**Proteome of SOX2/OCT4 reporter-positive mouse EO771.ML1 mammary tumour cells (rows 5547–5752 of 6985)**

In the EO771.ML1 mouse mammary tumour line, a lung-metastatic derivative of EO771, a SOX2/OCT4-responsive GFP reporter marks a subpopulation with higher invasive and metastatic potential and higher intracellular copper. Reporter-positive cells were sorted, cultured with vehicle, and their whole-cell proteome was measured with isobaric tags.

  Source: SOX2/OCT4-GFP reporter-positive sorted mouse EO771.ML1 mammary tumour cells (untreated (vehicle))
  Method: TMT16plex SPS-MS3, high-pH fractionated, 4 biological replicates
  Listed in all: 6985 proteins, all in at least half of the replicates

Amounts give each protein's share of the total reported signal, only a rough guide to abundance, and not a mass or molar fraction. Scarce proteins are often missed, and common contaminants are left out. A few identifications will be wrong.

  Kinesin-like protein KIFC3 (Kifc3) — 25 ppm
  V-type proton ATPase proteolipid subunit (Atp6v0c) — 25 ppm
  Protein Jade-1 (Jade1) — 25 ppm
  Kelch-like protein 42 (Klhl42) — 25 ppm
  RAC-gamma serine/threonine-protein kinase (Akt3) — 25 ppm
  Myotubularin-related protein 10 (Mtmr10) — 25 ppm
  Ragulator complex protein LAMTOR5 (Lamtor5) — 25 ppm
  Lysophospholipid acyltransferase LPCAT4 (Lpcat4) — 25 ppm
  Novel protein (Fam3a) — 25 ppm
  MARVEL domain-containing protein (Cmtm3) — 25 ppm
  Tripartite motif-containing protein 26 (Trim26) — 25 ppm
  DNA-binding protein RFX7 (Rfx7) — 25 ppm
  Centrosome and spindle pole associated protein 1 (Cspp1) — 25 ppm
  Protein-associating with the carboxyl-terminal domain of ezrin (Scyl3) — 25 ppm
  Palmitoyltransferase ZDHHC13 (Zdhhc13) — 25 ppm
  Lysine-specific demethylase 5B (Kdm5b) — 25 ppm
  FERRY endosomal RAB5 effector complex subunit 3 (Ferry3) — 25 ppm
  Vacuolar fusion protein MON1 homolog B (Mon1b) — 25 ppm
  2'-5'-oligoadenylate synthase-like protein 1 (Oasl1) — 25 ppm
  NPC intracellular cholesterol transporter 1 (Npc1) — 25 ppm
  Peroxisomal biogenesis factor 19 (Pex19) — 25 ppm
  4.1G protein (Epb4.1l2) — 25 ppm
  Lysosomal-associated transmembrane protein 4A (Laptm4a) — 25 ppm
  Circadian locomoter output cycles protein kaput (Clock) — 25 ppm
  Alpha-galactosidase A (Gla) — 25 ppm
  ADP-ribosylation factor-like protein 2-binding protein (Arl2bp) — 25 ppm
  Ribosomal protein S6 kinase delta-1 (Rps6kc1) — 25 ppm
  Mitotic interactor and substrate of PLK1 (Misp) — 25 ppm
  Cilia- and flagella-associated protein 298 (Cfap298) — 25 ppm
  Actin-related protein 6 (Actr6) — 25 ppm
  Probable ribosome biogenesis protein RLP24 (Rsl24d1) — 25 ppm
  Cilia- and flagella-associated protein 410 (Cfap410) — 25 ppm
  Homologous-pairing protein 2 homolog (Psmc3ip) — 25 ppm
  Solute carrier family 41, member 2 (Slc41a2) — 25 ppm
  Mitochondrial import receptor subunit TOM5 homolog (Tomm5) — 25 ppm
  Pseudouridylate synthase TRUB2, mitochondrial (Trub2) — 25 ppm
  Scavenger receptor class A member 3 (Scara3) — 25 ppm
  CKLF-like MARVEL transmembrane domain-containing protein 7 (Cmtm7) — 25 ppm
  Vacuolar protein sorting-associated protein 26C (Vps26c) — 25 ppm
  Acyl-protein thioesterase 1 (Lypla1) — 25 ppm
  WD repeat-containing protein 54 (Wdr54) — 25 ppm
  Zinc transporter ZIP10 (Slc39a10) — 25 ppm
  Pleckstrin homology domain-containing family F member 1 (Plekhf1) — 25 ppm
  Centrosome-associated protein CEP250 (Cep250) — 25 ppm
  ERO1-like beta (S. cerevisiae) (Ero1lb) — 25 ppm
  Histone H2AX (H2ax) — 25 ppm
  Molybdenum cofactor sulfurase (Mocos) — 25 ppm
  AI848100 protein (Suco) — 25 ppm
  Neural proliferation differentiation and control protein 1 (Npdc1) — 25 ppm
  Glycerophosphocholine phosphodiesterase GPCPD1 (Gpcpd1) — 25 ppm
  Ribokinase (Rbks) — 24 ppm
  N-acylneuraminate-9-phosphatase (Nanp) — 24 ppm
  Microtubule nucleation factor SSNA1 (Ssna1) — 24 ppm
  Charged multivesicular body protein 1B1 (Chmp1b1) — 24 ppm
  BHLH domain-containing protein (Tfap4) — 24 ppm
  High mobility group 20 B, isoform CRA_a (Hmg20b) — 24 ppm
  Regulator of G-protein-signaling 19 (Rgs19) — 24 ppm
  Chromodomain-helicase-DNA-binding protein 6 (Chd6) — 24 ppm
  Depdc6-003 (Deptor) — 24 ppm
  Histone acetyltransferase (Kat6a) — 24 ppm
  Vacuolar ATPase assembly protein VMA12 (Vma12) — 24 ppm
  TGF-beta receptor type-2 (Tgfbr2) — 24 ppm
  Tubulin--tyrosine ligase (Ttl) — 24 ppm
  N-alpha-acetyltransferase 38, NatC auxiliary subunit (Naa38) — 24 ppm
  EF-hand calcium-binding domain-containing protein 7 (Efcab7) — 24 ppm
  Protein phosphatase PTC7 homolog (Pptc7) — 24 ppm
  Inactive rhomboid protein 1 (Rhbdf1) — 24 ppm
  Transcription initiation factor TFIID subunit 2 (Taf2) — 24 ppm
  Transmembrane protein 245 (Tmem245) — 24 ppm
  Intraflagellar transport protein 43 homolog (Ift43) — 24 ppm
  Histone acetyltransferase (Kat2a) — 24 ppm
  E3 ubiquitin-protein ligase TRAF7 (Traf7) — 24 ppm
  Chromatin accessibility complex protein 1 (Chrac1) — 24 ppm
  Transmembrane protein 126A (Tmem126a) — 24 ppm
  Phosphoglycerate mutase (Bpgm) — 24 ppm
  5-phosphohydroxy-L-lysine phospho-lyase (Phykpl) — 24 ppm
  Proline and serine-rich protein 1 (Proser1) — 24 ppm
  Testis-specific Y-encoded-like protein 1 (Tspyl1) — 24 ppm
  Cyclic AMP-dependent transcription factor ATF-6 beta (Atf6b) — 24 ppm
  Autophagy-related protein 101 (Atg101) — 24 ppm
  Selenoprotein H (Selenoh) — 24 ppm
  Tetraspanin-31 (Tspan31) — 24 ppm
  Adenylosuccinate synthetase isozyme 1 (Adss1) — 24 ppm
  Trafficking protein particle complex subunit 11 (Trappc11) — 24 ppm
  NHL repeat-containing protein 3 (Nhlrc3) — 24 ppm
  DDB1- and CUL4-associated factor 12 (Dcaf12) — 24 ppm
  RELT-like protein 1 (Rell1) — 24 ppm
  VIP36-like protein (Lman2l) — 24 ppm
  Bromodomain-containing protein 9 (Brd9) — 24 ppm
  Protein TALPID3 (2700049A03Rik) — 24 ppm
  Coiled-coil domain-containing protein 97 (Ccdc97) — 24 ppm
  Uncharacterized protein (Zbtb1) — 24 ppm
  Schlafen family member 2 (Slfn2) — 24 ppm
  RAB7A-interacting MON1-CCZ1 complex subunit 1 (Rimoc1) — 24 ppm
  DNA mismatch repair protein Msh3 (Msh3) — 24 ppm
  CCR4-NOT transcription complex subunit 11 (Cnot11) — 24 ppm
  Mitochondrial import inner membrane translocase subunit Tim8 B (Timm8b) — 24 ppm
  RNA-binding protein MEX3D (Mex3d) — 24 ppm
  Tumor necrosis factor receptor superfamily member 5 (Cd40) — 24 ppm
  tRNA N(3)-cytidine methyltransferase METTL6 (Mettl6) — 24 ppm
  Mismatch repair endonuclease PMS2 (Pms2) — 24 ppm
  Protein SSXT (Ss18) — 24 ppm
  Probable proline--tRNA ligase, mitochondrial (Pars2) — 23 ppm
  small monomeric GTPase (Rab40c) — 23 ppm
  Uncharacterized protein (Vav1) — 23 ppm
  Mannose-P-dolichol utilization defect 1 protein (Mpdu1) — 23 ppm
  G1/S-specific cyclin-D3 (Ccnd3) — 23 ppm
  Vacuolar protein sorting-associated protein 8 homolog (Vps8) — 23 ppm
  Decreased expression in renal and prostate cancer protein (Derpc) — 23 ppm
  Transcriptional enhancer factor TEF-3 (Tead4) — 23 ppm
  Histone H3.3 (H3-3a) — 23 ppm
  Aminotran_1_2 domain-containing protein (Sptlc1) — 23 ppm
  Ubiquitin-conjugating enzyme E2 A (Ube2a) — 23 ppm
  X-ray repair cross-complementing protein 5 (Xrcc5) — 23 ppm
  DNA-dependent protein kinase catalytic subunit (Prkdc) — 23 ppm
  Shugoshin 2A (Sgo2a) — 23 ppm
  Protein ABHD14B (Abhd14b) — 23 ppm
  Geranylgeranyl transferase type-1 subunit beta (Pggt1b) — 23 ppm
  Receptor expression-enhancing protein 4 (Reep4) — 23 ppm
  Non-structural maintenance of chromosomes element 4 (Nsmce4a) — 23 ppm
  Dynein axonemal heavy chain 8 (Dnah8) — 23 ppm
  5-formyltetrahydrofolate cyclo-ligase (Mthfs) — 23 ppm
  DNA-(apurinic or apyrimidinic site) endonuclease 2 (Apex2) — 23 ppm
  Nucleoplasmin-3 (Npm3) — 23 ppm
  Homeobox protein Hox-D9 (Hoxd9) — 23 ppm
  WW domain-containing oxidoreductase (Wwox) — 23 ppm
  Small integral membrane protein 12 (Smim12) — 23 ppm
  Muscleblind-like protein 2 (Mbnl2) — 23 ppm
  Uncharacterized protein (Fgd1) — 23 ppm
  PIPK domain-containing protein (Pip4k2a) — 23 ppm
  Tyrosine-protein kinase (Yes1) — 23 ppm
  BLOC-1-related complex subunit 7 (Borcs7) — 23 ppm
  Inactive histone-lysine N-methyltransferase 2E (Kmt2e) — 23 ppm
  Jun protein (Jun) — 23 ppm
  Small nuclear ribonucleoprotein G (Snrpg) — 23 ppm
  Alpha-ketoglutarate-dependent dioxygenase alkB homolog 3 (Alkbh3) — 23 ppm
  Neurl4 protein (Neurl4) — 23 ppm
  RNA-binding protein 43 (Rbm43) — 23 ppm
  Glycerol-3-phosphate acyltransferase 1, mitochondrial (Gpam) — 23 ppm
  Actin-binding protein WASF1 (Wasf1) — 23 ppm
  Tubulin alpha chain-like 3 (Tubal3) — 23 ppm
  Spindle assembly abnormal protein 6 homolog (Sass6) — 23 ppm
  Ataxin-7-like protein 3B (Atxn7l3b) — 23 ppm
  Ras-related protein R-Ras (Rras) — 23 ppm
  Sorting nexin-24 (Snx24) — 23 ppm
  Alkyl transferase (Dhdds) — 23 ppm
  Mitochondrial import inner membrane translocase subunit TIM16 (Pam16) — 23 ppm
  Segment polarity protein dishevelled homolog DVL-3 (Dvl3) — 23 ppm
  FXYD domain-containing ion transport regulator 5 (Fxyd5) — 23 ppm
  Hydroxysteroid dehydrogenase-like protein 2 (Hsdl2) — 23 ppm
  Soluble calcium-activated nucleotidase 1 (Cant1) — 23 ppm
  Taperin (Tprn) — 23 ppm
  Glutamine amidotransferase-like class 1 domain-containing protein 1 (Gatd1) — 23 ppm
  Proline-rich protein 12 (Prr12) — 22 ppm
  Phosphopantothenate--cysteine ligase (Ppcs) — 22 ppm
  ADP-ribosylation factor-like protein 1 (Arl1) — 22 ppm
  Uncharacterized protein (Ppp1r13l) — 22 ppm
  Paired-like homeodomain containing protein (Esx1) — 22 ppm
  Epidermal growth factor receptor (Egfr) — 22 ppm
  Leukemia-associated protein MLLT1 (Mllt1) — 22 ppm
  Casein kinase 1, delta, isoform CRA_c (Csnk1d) — 22 ppm
  Zinc finger CCCH domain-containing protein 10 (Zc3h10) — 22 ppm
  Cytoplasmic dynein 2 intermediate chain 1 (Dync2i1) — 22 ppm
  Cytotoxic granule associated RNA binding protein TIA1 (Tia1) — 22 ppm
  Diacylglycerol kinase (Dgkz) — 22 ppm
  Protein spinster homolog 1 (Spns1) — 22 ppm
  Mitogen-activated protein kinase (Mapk8) — 22 ppm
  UDP-N-acetylglucosamine transferase subunit ALG14 (Alg14) — 22 ppm
  Growth hormone-inducible transmembrane protein (Ghitm) — 22 ppm
  Collagen triple helix repeat containing 1 (Cthrc1) — 22 ppm
  GrpE protein homolog 2, mitochondrial (Grpel2) — 22 ppm
  Cyclin-dependent kinase 4 inhibitor C (Cdkn2c) — 22 ppm
  Molybdopterin synthase catalytic subunit (Mocs2) — 22 ppm
  Calcium-independent phospholipase A2-gamma (Pnpla8) — 22 ppm
  Seizure 6-like protein 2 (Sez6l2) — 22 ppm
  Nuclear distribution protein nudE homolog 1 (Nde1) — 22 ppm
  Roquin-2 (Rc3h2) — 22 ppm
  Sorting nexin-25 (Snx25) — 22 ppm
  Large ribosomal subunit protein bL35m (Mrpl35) — 22 ppm
  Chromatin modification-related protein MEAF6 (Meaf6) — 22 ppm
  Sprouty-related, EVH1 domain-containing protein 1 (Spred1) — 22 ppm
  Heat shock protein beta-1 (Hspb1) — 22 ppm
  Procr protein (Procr) — 22 ppm
  B-cell CLL/lymphoma 7 protein family member B (Bcl7b) — 22 ppm
  Coiled-coil-helix-coiled-coil-helix domain-containing protein 7 (Chchd7) — 22 ppm
  Putative ribosome-binding factor A, mitochondrial (Rbfa) — 22 ppm
  Serine/threonine-protein kinase D2 (Prkd2) — 22 ppm
  HEM4 domain-containing protein (Uros) — 22 ppm
  Interferon-gamma-inducible GTPase 10 (Gm12250) — 22 ppm
  Endosome-associated-trafficking regulator 1 (Entr1) — 22 ppm
  Bone marrow stromal antigen 2 (Bst2) — 22 ppm
  Adenosine 5'-monophosphoramidase HINT3 (Hint3) — 22 ppm
  Sorbs3 protein (Sorbs3) — 22 ppm
  Neuronal pentraxin-1 (Nptx1) — 22 ppm
  Cryptochrome-1 (Cry1) — 22 ppm
  Transmembrane anterior posterior transformation protein 1 (Tapt1) — 22 ppm
  Golgi-resident adenosine 3',5'-bisphosphate 3'-phosphatase (Bpnt2) — 22 ppm
  Methyltransferase-like 26 (Mettl26) — 22 ppm
  BHLH transcriptional factor Dec2 (Bhlhe41) — 22 ppm
  Glycosaminoglycan xylosylkinase (Fam20b) — 22 ppm
  BTB domain-containing protein (Rcbtb1) — 22 ppm
  Adrenocortical dysplasia (Acd) — 22 ppm
  Cyclin-T2 (Ccnt2) — 22 ppm
  Reticulophagy regulator 1 (Retreg1) — 22 ppm
  Inhibitor of growth protein (Ing3) — 22 ppm
  Required for meiotic nuclear division protein 1 homolog (Rmnd1) — 22 ppm